Title: Arabidopsis thaliana NADH dehydrogenase [ubiquinone] 1 alpha subcomplex subunit 13-A (MEE4)

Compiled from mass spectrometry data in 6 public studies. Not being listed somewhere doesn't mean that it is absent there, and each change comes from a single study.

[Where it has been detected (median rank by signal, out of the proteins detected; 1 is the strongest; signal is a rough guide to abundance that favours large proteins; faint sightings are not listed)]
* leaf epidermis (Arabidopsis thaliana with Fusarium graminearum): #750 of 3600 (1 study)
* leaf: #1500 of 4300 (1 study)
* whole plant: #2300 of 8400 (2 studies, 1500 to 3100)
* leaf epidermis: #1800 of 3700 (1 study)
* root: #2500 of 6200 (2 studies, 1900 to 3100)